Q944F3 – Arabinosidase ARA-1 in Solanum lycopersicum

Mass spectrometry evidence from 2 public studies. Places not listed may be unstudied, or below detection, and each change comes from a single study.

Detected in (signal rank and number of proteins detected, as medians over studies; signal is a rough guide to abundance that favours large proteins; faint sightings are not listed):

xylem sap (Solanum lycopersicum with Fusarium oxysporum): no. 14 of 360 (1 study)
xylem sap: no. 14 of 340 (1 study)
stamen: no. 850 of 2100 (1 study)